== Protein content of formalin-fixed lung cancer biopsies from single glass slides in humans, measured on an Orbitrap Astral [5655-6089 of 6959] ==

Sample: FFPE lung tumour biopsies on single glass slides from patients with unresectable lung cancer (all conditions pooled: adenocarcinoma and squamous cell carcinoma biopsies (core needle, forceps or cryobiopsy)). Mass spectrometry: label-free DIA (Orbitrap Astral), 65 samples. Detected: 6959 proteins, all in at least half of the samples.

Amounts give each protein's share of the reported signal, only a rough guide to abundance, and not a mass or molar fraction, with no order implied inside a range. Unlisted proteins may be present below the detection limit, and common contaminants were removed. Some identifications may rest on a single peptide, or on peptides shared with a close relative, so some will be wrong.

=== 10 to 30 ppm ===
gene,protein id,name
ABCA8,O94911,ABC-type organic anion transporter ABCA8
ACAN,P16112,Aggrecan core protein
ACTR5,Q9H9F9,Actin-related protein 5
ADAMTS4,O75173,A disintegrin and metalloproteinase with thrombospondin motifs 4
AKT2,P31751,RAC-beta serine/threonine-protein kinase
ARHGAP5,Q13017,Rho GTPase-activating protein 5
ARHGEF10,O15013,Rho guanine nucleotide exchange factor 10
ATXN7L3B,Q96GX2,Ataxin-7-like protein 3B
AURKB,Q96GD4,Aurora kinase B
BAZ2A,Q9UIF9,Bromodomain adjacent to zinc finger domain protein 2A
BIN3,Q9NQY0,Bridging integrator 3
BIRC6,Q9NR09,Dual E2 ubiquitin-conjugating enzyme/E3 ubiquitin-protein ligase BIRC6
BPTF,Q12830,Nucleosome-remodeling factor subunit BPTF
BRD1,O95696,Bromodomain-containing protein 1
CADM4,Q8NFZ8,Cell adhesion molecule 4
CBY2,Q8NA61,Protein chibby homolog 2
CCDC59,Q9P031,Thyroid transcription factor 1-associated protein 26
CCNT1,O60563,Cyclin-T1
CDAN1,Q8IWY9,Codanin-1
CDYL,Q9Y232,Chromodomain Y-like protein
CILP,O75339,Cartilage intermediate layer protein 1
CIT,O14578,Citron Rho-interacting kinase
CIZ1,Q9ULV3,Cip1-interacting zinc finger protein
CLIP2,Q9UDT6,CAP-Gly domain-containing linker protein 2
CLP1,Q92989,Polyribonucleotide 5'-hydroxyl-kinase Clp1
COA4,Q9NYJ1,"Cytochrome c oxidase assembly factor 4 homolog, mitochondrial"
COIL,P38432,Coilin
CPN1,P15169,Carboxypeptidase N catalytic chain
CPXM1,Q96SM3,Probable carboxypeptidase X1
CPZ,Q66K79,Carboxypeptidase Z
CYB5R2,Q6BCY4,NADH-cytochrome b5 reductase 2
DCP1A,Q9NPI6,mRNA-decapping enzyme 1A
DDX10,Q13206,Probable ATP-dependent RNA helicase DDX10
DICER1,Q9UPY3,Endoribonuclease Dicer
DIS3L2,Q8IYB7,DIS3-like exonuclease 2
DMD,P11532,Dystrophin
DNAJC30,Q96LL9,"DnaJ homolog subfamily C member 30, mitochondrial"
DYM,Q7RTS9,Dymeclin
DYNLT1,P63172,Dynein light chain Tctex-type 1
EFHD1,Q9BUP0,EF-hand domain-containing protein D1
EIF2AK4,Q9P2K8,eIF-2-alpha kinase GCN2
ELP5,Q8TE02,Elongator complex protein 5
ERCC2,P18074,General transcription and DNA repair factor IIH helicase subunit XPD
ESF1,Q9H501,ESF1 homolog
FARP2,O94887,"FERM, ARHGEF and pleckstrin domain-containing protein 2"
FBXL20,Q96IG2,F-box/LRR-repeat protein 20
FBXO3,Q9UK99,F-box only protein 3
FGD4,Q96M96,"FYVE, RhoGEF and PH domain-containing protein 4"
FNBP4,Q8N3X1,Formin-binding protein 4
FTSJ1,Q9UET6,tRNA (cytidine(32)/guanosine(34)-2'-O)-methyltransferase
GNA15,P30679,Guanine nucleotide-binding protein subunit alpha-15
GPATCH1,Q9BRR8,G patch domain-containing protein 1
GULP1,Q9UBP9,PTB domain-containing engulfment adapter protein 1
HEATR3,Q7Z4Q2,HEAT repeat-containing protein 3
HLTF,Q14527,Helicase-like transcription factor
HPR,P00739,Haptoglobin-related protein
IFNGR1,P15260,Interferon gamma receptor 1
IGHV3-49,A0A0A0MS15,Immunoglobulin heavy variable 3-49
INHBC,P55103,Inhibin beta C chain
JAK1,P23458,Tyrosine-protein kinase JAK1
KBTBD11,O94819,Kelch repeat and BTB domain-containing protein 11
KCNK9,Q9NPC2,Potassium channel subfamily K member 9
KDM4B,O94953,Lysine-specific demethylase 4B
KHNYN,O15037,Protein KHNYN
KNTC1,P50748,Kinetochore-associated protein 1
LIG1,P18858,DNA ligase 1
LIMD1,Q9UGP4,LIM domain-containing protein 1
LLGL1,Q15334,Lethal(2) giant larvae protein homolog 1
LST1,O00453,Leukocyte-specific transcript 1 protein
MAP3K6,O95382,Mitogen-activated protein kinase kinase kinase 6
MAP4K5,Q9Y4K4,Mitogen-activated protein kinase kinase kinase kinase 5
MBNL2,Q5VZF2,Muscleblind-like protein 2
MED22,Q15528,Mediator of RNA polymerase II transcription subunit 22
METTL16,Q86W50,RNA N(6)-adenosine-methyltransferase METTL16
MLLT1,Q03111,Protein ENL
MRM1,Q6IN84,"rRNA methyltransferase 1, mitochondrial"
MRPS11,P82912,Small ribosomal subunit protein uS11m
MVK,Q03426,Mevalonate kinase
NCOA2,Q15596,Nuclear receptor coactivator 2
NHSL1,Q5SYE7,NHS-like protein 1
NOC4L,Q9BVI4,Nucleolar complex protein 4 homolog
NSMCE1,Q8WV22,Non-structural maintenance of chromosomes element 1 homolog
OSCP1,Q8WVF1,Protein OSCP1
PEX6,Q13608,Peroxisomal ATPase PEX6
PHC2,Q8IXK0,Polyhomeotic-like protein 2
POLD3,Q15054,DNA polymerase delta subunit 3
POLD4,Q9HCU8,DNA polymerase delta subunit 4
PPP2R1B,P30154,Serine/threonine-protein phosphatase 2A 65 kDa regulatory subunit A beta isoform
PPP4R3B,Q5MIZ7,Serine/threonine-protein phosphatase 4 regulatory subunit 3B
PRKD2,Q9BZL6,Serine/threonine-protein kinase D2
PRRC2B,Q5JSZ5,Protein PRRC2B
PTPN18,Q99952,Tyrosine-protein phosphatase non-receptor type 18
PTRH1,Q86Y79,Peptidyl-tRNA hydrolase
PUS10,Q3MIT2,tRNA pseudouridine synthase Pus10
QSOX2,Q6ZRP7,Sulfhydryl oxidase 2
QTRT2,Q9H974,Queuine tRNA-ribosyltransferase accessory subunit 2
RALGAPA1,Q6GYQ0,Ral GTPase-activating protein subunit alpha-1
RALGAPA2,Q2PPJ7,Ral GTPase-activating protein subunit alpha-2
RASSF5,Q8WWW0,Ras association domain-containing protein 5
RBBP6,Q7Z6E9,E3 ubiquitin-protein ligase RBBP6
RBSN,Q9H1K0,Rabenosyn-5
RHOC,P08134,Rho-related GTP-binding protein RhoC
RILPL1,Q5EBL4,RILP-like protein 1
RNASEH2C,Q8TDP1,Ribonuclease H2 subunit C
ROGDI,Q9GZN7,Protein rogdi homolog
RSPH9,Q9H1X1,Radial spoke head protein 9 homolog
SARM1,Q6SZW1,NAD(+) hydrolase SARM1
SCAF8,Q9UPN6,SR-related and CTD-associated factor 8
SLC25A46,Q96AG3,Mitochondrial outer membrane protein SLC25A46
SLC34A2,O95436,Sodium-dependent phosphate transport protein 2B
SMAD5,Q99717,Mothers against decapentaplegic homolog 5
SMC6,Q96SB8,Structural maintenance of chromosomes protein 6
SMG1,Q96Q15,Serine/threonine-protein kinase SMG1
SMG9,Q9H0W8,Nonsense-mediated mRNA decay factor SMG9
SMYD5,Q6GMV2,Protein-lysine N-trimethyltransferase SMYD5
SNIP1,Q8TAD8,Smad nuclear-interacting protein 1
SNX11,Q9Y5W9,Sorting nexin-11
SNX29,Q8TEQ0,Sorting nexin-29
SORL1,Q92673,Sortilin-related receptor
ST3GAL1,Q11201,"CMP-N-acetylneuraminate-beta-galactosamide-alpha-2,3-sialyltransferase 1"
SUPT4H1,P63272,Transcription elongation factor SPT4
TAF5,Q15542,Transcription initiation factor TFIID subunit 5
TARBP1,Q13395,tRNA (guanosine(18)-2'-O)-methyltransferase TARBP1
TC2N,Q8N9U0,Tandem C2 domains nuclear protein
TCEAL4,Q96EI5,Transcription elongation factor A protein-like 4
TELO2,Q9Y4R8,Telomere length regulation protein TEL2 homolog
TERF2,Q15554,Telomeric repeat-binding factor 2
TMEM259,Q4ZIN3,Membralin
TOM1L1,O75674,TOM1-like protein 1
TTC13,Q8NBP0,Tetratricopeptide repeat protein 13
TTC17,Q96AE7,Tetratricopeptide repeat protein 17
TTC27,Q6P3X3,Tetratricopeptide repeat protein 27
TTC5,Q8N0Z6,Tetratricopeptide repeat protein 5
TUBA1C,Q9BQE3,Tubulin alpha-1C chain
UCK1,Q9HA47,Uridine-cytidine kinase 1
UQCC1,Q9NVA1,Ubiquinol-cytochrome c reductase complex assembly factor 1
USP19,O94966,Ubiquitin carboxyl-terminal hydrolase 19
VMP1,Q96GC9,Vacuole membrane protein 1
VSIG8,P0DPA2,V-set and immunoglobulin domain-containing protein 8
WAPL,Q7Z5K2,Wings apart-like protein homolog
XIAP,P98170,E3 ubiquitin-protein ligase XIAP
YIF1B,Q5BJH7,Protein YIF1B
ZBED1,O96006,E3 SUMO-protein ligase ZBED1
ZFYVE16,Q7Z3T8,Zinc finger FYVE domain-containing protein 16
ZMYM2,Q9UBW7,Zinc finger MYM-type protein 2
ZMYND11,Q15326,Zinc finger MYND domain-containing protein 11

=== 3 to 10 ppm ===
gene,accession,protein name
ABAT,P80404,"4-aminobutyrate aminotransferase, mitochondrial"
ABT1,Q9ULW3,Activator of basal transcription 1
ACAP1,Q15027,"Arf-GAP with coiled-coil, ANK repeat and PH domain-containing protein 1"
ACTR6,Q9GZN1,Actin-related protein 6
ACTR8,Q9H981,Actin-related protein 8
ADISSP,Q9GZN8,Adipose-secreted signaling protein
ADSS1,Q8N142,Adenylosuccinate synthetase isozyme 1
AKNA,Q7Z591,Microtubule organization protein AKNA
AKTIP,Q9H8T0,AKT-interacting protein
ALOX15B,O15296,Polyunsaturated fatty acid lipoxygenase ALOX15B
ANAPC1,Q9H1A4,Anaphase-promoting complex subunit 1
ANKRD22,Q5VYY1,Ankyrin repeat domain-containing protein 22
ARHGAP15,Q53QZ3,Rho GTPase-activating protein 15
ARHGAP32,A7KAX9,Rho GTPase-activating protein 32
ARHGAP6,O43182,Rho GTPase-activating protein 6
ARHGEF10L,Q9HCE6,Rho guanine nucleotide exchange factor 10-like protein
ARHGEF17,Q96PE2,Rho guanine nucleotide exchange factor 17
ARID3A,Q99856,AT-rich interactive domain-containing protein 3A
ARMCX1,Q9P291,Armadillo repeat-containing X-linked protein 1
ARMH3,Q5T2E6,Armadillo-like helical domain-containing protein 3
ATG2B,Q96BY7,Autophagy-related protein 2 homolog B
ATP11A,P98196,Phospholipid-transporting ATPase IH
ATP7A,Q04656,Copper-transporting ATPase 1
ATP8A1,Q9Y2Q0,Phospholipid-transporting ATPase IA
ATXN1L,P0C7T5,Ataxin-1-like
B4GAT1,O43505,"Beta-1,4-glucuronyltransferase 1"
BAG4,O95429,BAG family molecular chaperone regulator 4
BCAS3,Q9H6U6,BCAS3 microtubule associated cell migration factor
BNIP3,Q12983,BCL2/adenovirus E1B 19 kDa protein-interacting protein 3
BTAF1,O14981,TATA-binding protein-associated factor 172
C2,P06681,Complement C2
C9orf78,Q9NZ63,Splicing factor C9orf78
CACUL1,Q86Y37,CDK2-associated and cullin domain-containing protein 1
CALCOCO2,Q13137,Calcium-binding and coiled-coil domain-containing protein 2
CBLB,Q13191,E3 ubiquitin-protein ligase CBL-B
CCDC80,Q76M96,Coiled-coil domain-containing protein 80
CCDC88A,Q3V6T2,Girdin
CCM2,Q9BSQ5,Cerebral cavernous malformations 2 protein
CCPG1,Q9ULG6,Cell cycle progression protein 1
CD300A,Q9UGN4,CMRF35-like molecule 8
CD84,Q9UIB8,SLAM family member 5
CD93,Q9NPY3,Complement component C1q receptor
CDH17,Q12864,Cadherin-17
CDK12,Q9NYV4,Cyclin-dependent kinase 12
CDK7,P50613,Cyclin-dependent kinase 7
CEP135,Q66GS9,Centrosomal protein of 135 kDa
CEP55,Q53EZ4,Centrosomal protein of 55 kDa
CES2,O00748,Cocaine esterase
CHKB,Q9Y259,Choline/ethanolamine kinase
CHMP4C,Q96CF2,Charged multivesicular body protein 4c
CHSY1,Q86X52,Chondroitin sulfate synthase 1
CIR1,Q86X95,Corepressor interacting with RBPJ 1
CLSTN1,O94985,Calsyntenin-1
CMIP,Q8IY22,C-Maf-inducing protein
CNNM4,Q6P4Q7,Metal transporter CNNM4
CNTN1,Q12860,Contactin-1
COQ8B,Q96D53,"Atypical kinase COQ8B, mitochondrial"
COX19,Q49B96,Cytochrome c oxidase assembly protein COX19
CRCT1,Q9UGL9,Cysteine-rich C-terminal protein 1
CRMP1,Q14194,Dihydropyrimidinase-related protein 1
CWC27,Q6UX04,Spliceosome-associated protein CWC27 homolog
CXXC1,Q9P0U4,CXXC-type zinc finger protein 1
DCAF11,Q8TEB1,DDB1- and CUL4-associated factor 11
DDX20,Q9UHI6,Probable ATP-dependent RNA helicase DDX20
DDX31,Q9H8H2,ATP-dependent DNA helicase DDX31
DDX55,Q8NHQ9,ATP-dependent RNA helicase DDX55
DENND2B,P78524,DENN domain-containing protein 2B
DHX32,Q7L7V1,Putative pre-mRNA-splicing factor ATP-dependent RNA helicase DHX32
DHX57,Q6P158,Putative ATP-dependent RNA helicase DHX57
DMAC1,Q96GE9,Distal membrane-arm assembly complex protein 1
DNASE1L1,P49184,Deoxyribonuclease-1-like 1
DOCK4,Q8N1I0,Dedicator of cytokinesis protein 4
DPH2,Q9BQC3,2-(3-amino-3-carboxypropyl)histidine synthase subunit 2
DSN1,Q9H410,Kinetochore-associated protein DSN1 homolog
DTNBP1,Q96EV8,Dysbindin
DUOX1,Q9NRD9,Dual oxidase 1
DUSP12,Q9UNI6,Dual specificity protein phosphatase 12
ERAL1,O75616,"GTPase Era, mitochondrial"
ESAM,Q96AP7,Endothelial cell-selective adhesion molecule
EXOC3L2,Q2M3D2,Exocyst complex component 3-like protein 2
EXOSC5,Q9NQT4,Exosome complex component RRP46
F13B,P05160,Coagulation factor XIII B chain
FAR1,Q8WVX9,Fatty acyl-CoA reductase 1
FASTKD2,Q9NYY8,"FAST kinase domain-containing protein 2, mitochondrial"
FCHSD2,O94868,F-BAR and double SH3 domains protein 2
FER,P16591,Tyrosine-protein kinase Fer
FNDC1,Q4ZHG4,Fibronectin type III domain-containing protein 1
FOXJ3,Q9UPW0,Forkhead box protein J3
FOXRED1,Q96CU9,FAD-dependent oxidoreductase domain-containing protein 1
FRMD6,Q96NE9,FERM domain-containing protein 6
GAB1,Q13480,GRB2-associated-binding protein 1
GALK2,Q01415,N-acetylgalactosamine kinase
GCFC2,P16383,Intron Large complex component GCFC2
GGT7,Q9UJ14,Glutathione hydrolase 7
GLCE,O94923,D-glucuronyl C5-epimerase
GNA12,Q03113,Guanine nucleotide-binding protein subunit alpha-12
GRAMD4,Q6IC98,GRAM domain-containing protein 4
GRAP2,O75791,GRB2-related adapter protein 2
GRB7,Q14451,Growth factor receptor-bound protein 7
GSKIP,Q9P0R6,GSK3B-interacting protein
GTF2H1,P32780,General transcription factor IIH subunit 1
GTF2H4,Q92759,General transcription factor IIH subunit 4
GZMM,P51124,Granzyme M
HAUS4,Q9H6D7,HAUS augmin-like complex subunit 4
HDAC3,O15379,Histone deacetylase 3
IGSF3,O75054,Immunoglobulin superfamily member 3
IKZF1,Q13422,DNA-binding protein Ikaros
INA,Q16352,Alpha-internexin
IPO11,Q9UI26,Importin-11
IQSEC1,Q6DN90,IQ motif and SEC7 domain-containing protein 1
IRF4,Q15306,Interferon regulatory factor 4
ITFG1,Q8TB96,T-cell immunomodulatory protein
ITPKB,P27987,Inositol-trisphosphate 3-kinase B
JADE2,Q9NQC1,E3 ubiquitin-protein ligase Jade-2
KAT8,Q9H7Z6,Histone acetyltransferase KAT8
KCMF1,Q9P0J7,E3 ubiquitin-protein ligase KCMF1
KCTD15,Q96SI1,BTB/POZ domain-containing protein KCTD15
KIAA0930,Q6ICG6,Uncharacterized protein KIAA0930
KIF3A,Q9Y496,Kinesin-like protein KIF3A
KLHDC4,Q8TBB5,Kelch domain-containing protein 4
KNOP1,Q1ED39,Lysine-rich nucleolar protein 1
LAMC3,Q9Y6N6,Laminin subunit gamma-3
LCK,P06239,Tyrosine-protein kinase Lck
LDAH,Q9H6V9,Lipid droplet-associated hydrolase
LIG4,P49917,DNA ligase 4
LMBRD2,Q68DH5,G-protein coupled receptor-associated protein LMBRD2
LPCAT4,Q643R3,Lysophospholipid acyltransferase LPCAT4
LRP8,Q14114,Low-density lipoprotein receptor-related protein 8
LRRC41,Q15345,Leucine-rich repeat-containing protein 41
LRWD1,Q9UFC0,Leucine-rich repeat and WD repeat-containing protein 1
LTN1,O94822,E3 ubiquitin-protein ligase listerin
MAEA,Q7L5Y9,E3 ubiquitin-protein transferase MAEA
MAFF,Q9ULX9,Transcription factor MafF
MAN1A2,O60476,"Mannosyl-oligosaccharide 1,2-alpha-mannosidase IB"
MAN2B2,Q9Y2E5,Epididymis-specific alpha-mannosidase
MAN2C1,Q9NTJ4,Alpha-mannosidase 2C1
MAP3K7,O43318,Mitogen-activated protein kinase kinase kinase 7
MAP4K3,Q8IVH8,Mitogen-activated protein kinase kinase kinase kinase 3
MAPK8,P45983,Mitogen-activated protein kinase 8
MB,P02144,Myoglobin
MCAT,Q8IVS2,"Malonyl-CoA-acyl carrier protein transacylase, mitochondrial"
MCFD2,Q8NI22,Multiple coagulation factor deficiency protein 2
MED1,Q15648,Mediator of RNA polymerase II transcription subunit 1
MED4,Q9NPJ6,Mediator of RNA polymerase II transcription subunit 4
MELTF,P08582,Melanotransferrin
MEN1,O00255,Menin
METTL17,Q9H7H0,"Ribosome assembly protein METTL17, mitochondrial"
MIB1,Q86YT6,E3 ubiquitin-protein ligase MIB1
MICAL2,O94851,[F-actin]-monooxygenase MICAL2
MINPP1,Q9UNW1,Multiple inositol polyphosphate phosphatase 1
MIOS,Q9NXC5,GATOR2 complex protein MIOS
MIS12,Q9H081,Protein MIS12 homolog
MLF1,P58340,Myeloid leukemia factor 1
MLPH,Q9BV36,Melanophilin
MON1B,Q7L1V2,Vacuolar fusion protein MON1 homolog B
MOSPD2,Q8NHP6,Motile sperm domain-containing protein 2
MPZL2,O60487,Myelin protein zero-like protein 2
MRFAP1,Q9Y605,MORF4 family-associated protein 1
MRPL33,O75394,Large ribosomal subunit protein bL33m
MVB12A,Q96EY5,Multivesicular body subunit 12A
NAA16,Q6N069,"N-alpha-acetyltransferase 16, NatA auxiliary subunit"
NADK,O95544,NAD kinase
NCAPH,Q15003,Condensin complex subunit 2
NCS1,P62166,Neuronal calcium sensor 1
NDUFAF1,Q9Y375,"Complex I intermediate-associated protein 30, mitochondrial"
NDUFAF6,Q330K2,"NADH dehydrogenase (ubiquinone) complex I, assembly factor 6"
NHEJ1,Q9H9Q4,Non-homologous end-joining factor 1
NIPAL4,Q0D2K0,Magnesium transporter NIPA4
NOL9,Q5SY16,Polynucleotide 5'-hydroxyl-kinase NOL9
NSD3,Q9BZ95,Histone-lysine N-methyltransferase NSD3
NSRP1,Q9H0G5,Nuclear speckle splicing regulatory protein 1
NT5C3B,Q969T7,7-methylguanosine phosphate-specific 5'-nucleotidase
OASL,Q15646,2'-5'-oligoadenylate synthase-like protein
ORC5,O43913,Origin recognition complex subunit 5
P3H4,Q92791,Endoplasmic reticulum protein SC65
PCMTD1,Q96MG8,Protein-L-isoaspartate O-methyltransferase domain-containing protein 1
PCTP,Q9UKL6,Phosphatidylcholine transfer protein
PDCL,Q13371,Phosducin-like protein
PDRG1,Q9NUG6,p53 and DNA damage-regulated protein 1
PGAP1,Q75T13,GPI inositol-deacylase
PHF1,O43189,PHD finger protein 1
PHF3,Q92576,PHD finger protein 3
PHLDA3,Q9Y5J5,Pleckstrin homology-like domain family A member 3
PHLDB2,Q86SQ0,Pleckstrin homology-like domain family B member 2
PHYH,O14832,"Phytanoyl-CoA dioxygenase, peroxisomal"
PHYHD1,Q5SRE7,Phytanoyl-CoA dioxygenase domain-containing protein 1
PI4KB,Q9UBF8,Phosphatidylinositol 4-kinase beta
PIGO,Q8TEQ8,"GPI ethanolamine phosphate transferase 3, catalytic subunit"
PIK3CA,P42336,"Phosphatidylinositol 4,5-bisphosphate 3-kinase catalytic subunit alpha isoform"
PIP5K1C,O60331,Phosphatidylinositol 4-phosphate 5-kinase type-1 gamma
PLD2,O14939,Phospholipase D2
PLXND1,Q9Y4D7,Plexin-D1
PNPLA8,Q9NP80,Calcium-independent phospholipase A2-gamma
POLA1,P09884,DNA polymerase alpha catalytic subunit
POLR3E,Q9NVU0,DNA-directed RNA polymerase III subunit RPC5
POLR3K,Q9Y2Y1,DNA-directed RNA polymerase III subunit RPC10
PRB4,P10163,Basic salivary proline-rich protein 4
PRF1,P14222,Perforin-1
PRKAB2,O43741,5'-AMP-activated protein kinase subunit beta-2
PRR12,Q9ULL5,Proline-rich protein 12
PRRX1,P54821,Paired mesoderm homeobox protein 1
PSMG3,Q9BT73,Proteasome assembly chaperone 3
QRSL1,Q9H0R6,"Glutamyl-tRNA(Gln) amidotransferase subunit A, mitochondrial"
RAB29,O14966,Ras-related protein Rab-7L1
RAI1,Q7Z5J4,Retinoic acid-induced protein 1
RASAL2,Q9UJF2,Ras GTPase-activating protein nGAP
RASGRP2,Q7LDG7,RAS guanyl-releasing protein 2
RASSF2,P50749,Ras association domain-containing protein 2
RBIS,Q8N0T1,Ribosomal biogenesis factor
RBM19,Q9Y4C8,Probable RNA-binding protein 19
RFC1,P35251,Replication factor C subunit 1
RGS3,P49796,Regulator of G-protein signaling 3
RICTOR,Q6R327,Rapamycin-insensitive companion of mTOR
RMND1,Q9NWS8,Required for meiotic nuclear division protein 1 homolog
RNASE6,Q93091,Ribonuclease K6
RNF25,Q96BH1,E3 ubiquitin-protein ligase RNF25
RNGTT,O60942,mRNA-capping enzyme
RPF1,Q9H9Y2,Ribosome production factor 1
RPP40,O75818,Ribonuclease P protein subunit p40
RRP7A,Q9Y3A4,Ribosomal RNA-processing protein 7 homolog A
RSBN1L,Q6PCB5,Lysine-specific demethylase RSBN1L
RSRC1,Q96IZ7,Serine/Arginine-related protein 53
RTTN,Q86VV8,Rotatin
RUFY3,Q7L099,Protein RUFY3
RXRA,P19793,Retinoic acid receptor RXR-alpha
RXRB,P28702,Retinoic acid receptor RXR-beta
SAMD4B,Q5PRF9,Protein Smaug homolog 2
SAMD9L,Q8IVG5,Sterile alpha motif domain-containing protein 9-like
SAMSN1,Q9NSI8,SAM domain-containing protein SAMSN-1
SCARF2,Q96GP6,Scavenger receptor class F member 2
SCD5,Q86SK9,Stearoyl-CoA desaturase 5
SCGB2A1,O75556,Mammaglobin-B
SDSL,Q96GA7,Serine dehydratase-like
SERPINB10,P48595,Serpin B10
SETMAR,Q53H47,Histone-lysine N-methyltransferase SETMAR
SH3BGRL2,Q9UJC5,SH3 domain-binding glutamic acid-rich-like protein 2
SIPA1L1,O43166,Signal-induced proliferation-associated 1-like protein 1
SLC25A19,Q9HC21,Mitochondrial thiamine pyrophosphate carrier
SLC25A44,Q96H78,Solute carrier family 25 member 44
SLC30A5,Q8TAD4,Proton-coupled zinc antiporter SLC30A5
SLC30A6,Q6NXT4,Zinc transporter 6
SLC7A1,P30825,High affinity cationic amino acid transporter 1
SMARCAL1,Q9NZC9,SWI/SNF-related matrix-associated actin-dependent regulator of chromatin subfamily A-like protein 1
SMIM8,Q96KF7,Small integral membrane protein 8
SMUG1,Q53HV7,Single-strand selective monofunctional uracil DNA glycosylase
SOS1,Q07889,Son of sevenless homolog 1
ST3GAL4,Q11206,"CMP-N-acetylneuraminate-beta-galactosamide-alpha-2,3-sialyltransferase 4"
STAT5B,P51692,Signal transducer and activator of transcription 5B
STEAP2,Q8NFT2,Metalloreductase STEAP2
SUDS3,Q9H7L9,Sin3 histone deacetylase corepressor complex component SDS3
SUZ12,Q15022,Polycomb protein SUZ12
SYNJ2BP,P57105,Synaptojanin-2-binding protein
TAB2,Q9NYJ8,TGF-beta-activated kinase 1 and MAP3K7-binding protein 2
TACC3,Q9Y6A5,Transforming acidic coiled-coil-containing protein 3
TADA1,Q96BN2,Transcriptional adapter 1
TAF12,Q16514,Transcription initiation factor TFIID subunit 12
TAF8,Q7Z7C8,Transcription initiation factor TFIID subunit 8
TAOK2,Q9UL54,Serine/threonine-protein kinase TAO2
TAX1BP1,Q86VP1,Tax1-binding protein 1
TBC1D13,Q9NVG8,TBC1 domain family member 13
TBC1D20,Q96BZ9,TBC1 domain family member 20
TCEA3,O75764,Transcription elongation factor A protein 3
TCP11L1,Q9NUJ3,T-complex protein 11-like protein 1
TMEM168,Q9H0V1,Transmembrane protein 168
TMT1B,Q6UX53,Thiol S-methyltransferase TMT1B
TNFRSF1A,P19438,Tumor necrosis factor receptor superfamily member 1A
TOX4,O94842,TOX high mobility group box family member 4
TPX2,Q9ULW0,Targeting protein for Xklp2
TRAF6,Q9Y4K3,TNF receptor-associated factor 6
TRAPPC11,Q7Z392,Trafficking protein particle complex subunit 11
TRUB1,Q8WWH5,Pseudouridylate synthase TRUB1
TSPAN15,O95858,Tetraspanin-15
TUBAL3,A6NHL2,Tubulin alpha chain-like 3
TUBGCP6,Q96RT7,Gamma-tubulin complex component 6
UBXN2B,Q14CS0,UBX domain-containing protein 2B
URB2,Q14146,Unhealthy ribosome biogenesis protein 2 homolog
UXT,Q9UBK9,Protein UXT
VKORC1L1,Q8N0U8,Vitamin K epoxide reductase complex subunit 1-like protein 1
VPS13A,Q96RL7,Intermembrane lipid transfer protein VPS13A
VPS37B,Q9H9H4,Vacuolar protein sorting-associated protein 37B
VSIR,Q9H7M9,V-type immunoglobulin domain-containing suppressor of T-cell activation
WDR24,Q96S15,GATOR2 complex protein WDR24
WNT4,P56705,Protein Wnt-4
YEATS4,O95619,YEATS domain-containing protein 4
ZAP70,P43403,Tyrosine-protein kinase ZAP-70
ZDHHC3,Q9NYG2,Palmitoyltransferase ZDHHC3
ZFYVE26,Q68DK2,Zinc finger FYVE domain-containing protein 26
ZMYM3,Q14202,Zinc finger MYM-type protein 3
ZNF318,Q5VUA4,Zinc finger protein 318